Rattus norvegicus C19h1orf198, Similar to human chromosome 1 open reading frame 198 [D3ZY47]

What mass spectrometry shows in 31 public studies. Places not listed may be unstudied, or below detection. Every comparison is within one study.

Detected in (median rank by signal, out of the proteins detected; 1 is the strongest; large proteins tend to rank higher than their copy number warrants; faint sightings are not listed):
- spinal cord — rank 790 of 6700 (2 studies, 610 to 960)
- bone marrow mesenchymal stromal cells — rank 1200 of 7300 (1 study)
- cardiac fibroblasts — rank 910 of 2800 (1 study)
- visual cortex — rank 770 of 1900 (1 study)
- cerebellar white matter — rank 1200 of 4900 (1 study)
- glomerulus — rank 1500 of 6200 (1 study)
- trigeminal ganglion — rank 1300 of 4800 (1 study)
- brain — rank 1500 of 6100 (2 studies, 940 to 2100)
- medial amygdala — rank 1600 of 4500 (1 study)
- cardiomyocytes — rank 1400 of 3500 (2 studies, 1300 to 1500)
- hippocampus — rank 1800 of 5600 (5 studies, 1500 to 2000)
- cerebellum molecular layer — rank 1800 of 5100 (1 study)
- atrial cardiomyocytes — rank 1700 of 4400 (1 study)
- frontal cortex — rank 1800 of 4800 (1 study)
- heart — rank 2200 of 5500 (2 studies, 1800 to 2600)
- medial prefrontal cortex — rank 2000 of 4500 (1 study)
- kidney tubules — rank 2300 of 5900 (1 study)
- nucleus accumbens — rank 2400 of 5900 (2 studies, 2000 to 2900)
- kidney — rank 2800 of 7300 (3 studies, 2600 to 3300)
- lung — rank 3000 of 7600 (2 studies, 2000 to 4000)
- PC12 cells — rank 2400 of 3900 (1 study)
- testis — rank 2900 of 5600 (1 study)
- astrocytes — rank 2500 of 3700 (1 study)
- heart left ventricle — rank 2600 of 3900 (1 study)

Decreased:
- lung tissue of rats; 3 h after oleic acid vs before treatment: 1.8x (n=3)
- primary cells from DMBA-induced mammary tumours of female Wistar rats, expanded in culture; 3D spheroid culture vs 2D monolayer culture: 2.5x (n=5)

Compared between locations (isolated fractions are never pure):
- Rattus norvegicus; cardiac fibroblasts vs cardiomyocytes: 2.5x higher (n=3)
- Rattus norvegicus; tubules vs glomeruli, after ex vivo perifusion: 2.1x lower (n=3)

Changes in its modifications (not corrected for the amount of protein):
- S176 phosphorylation (D3ZY47): differentiated rat L6 myotubes; aripiprazole vs untreated: 1.9x lower (n=4)
- T211 phosphorylation (D3ZY47): rat cardiac cells in an in vitro model of myocardial hypertrophy and fibrosis; myocardial hypertrophy and fibrosis model vs control: 2x lower (n=3)